Title: Phosphatidylcholine species in lipid droplets isolated from bovine corpus luteum

Lipid droplets were purified from cow corpus luteum, the progesterone-secreting gland of the ovary, by flotation through a sucrose gradient. Phosphatidylcholine is the main lipid of the monolayer that coats a droplet's neutral-lipid core. Phosphatidylcholines and their lyso forms were measured in the droplet extracts by targeted LC-MS/MS.

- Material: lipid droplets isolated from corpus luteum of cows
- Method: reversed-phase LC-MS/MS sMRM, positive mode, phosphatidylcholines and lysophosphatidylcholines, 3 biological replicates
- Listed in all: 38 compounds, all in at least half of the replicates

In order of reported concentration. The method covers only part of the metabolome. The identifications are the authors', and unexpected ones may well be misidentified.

- PC 34:1
- PC 36:4
- PC 38:5
- PC 38:4
- PC 34:3
- PC 32:1
- PC 38:6
- PC 34:0
- PC 30:1
- PC 32:0
- PC 40:5
- PC O-38:5
- PC O-38:3
- LPC 16:0
- PC O-36:5 or PC P-36:4
- PC 34:4
- PC O-34:1
- PC 42:5
- PC O-30:1
- PC 38:1
- LPC 18:0
- PC 42:6
- PC O-34:0
- LPC 18:1
- LPC 20:4
- PC O-34:2
- LPC O-18:0
- LPC 20:3
- PC O-30:0
- LPC 18:2
- LPC 16:1
- PC O-40:6
- PC O-28:0
- PC P-38:5 or PC O-38:6
- LPC O-16:0
- LPC 14:0
- LPC 20:0
- LPC 12:0

PC 34:1 leads, followed by PC 36:4, 38:5 and 38:4, species that typically carry arachidonate or other polyunsaturated chains. Ether-linked PCs and lysophosphatidylcholines all rank low.